Ahy_B09g095435 (Kunitz-type trypsin inhibitor), Arachis hypogaea [A0A444XDS8]

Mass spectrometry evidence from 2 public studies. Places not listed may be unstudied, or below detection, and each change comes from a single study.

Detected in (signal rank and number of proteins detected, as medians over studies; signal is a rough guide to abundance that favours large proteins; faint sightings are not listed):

- seed | no. 470 of 3100 (1 study)
- gynophore | no. 1000 of 5700 (1 study)

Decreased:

- underground pegs (5 days in soil) vs aerial pegs, in gynophores (pegs) of field-grown peanut cultivar Huayu 25: 1.9× (n=3)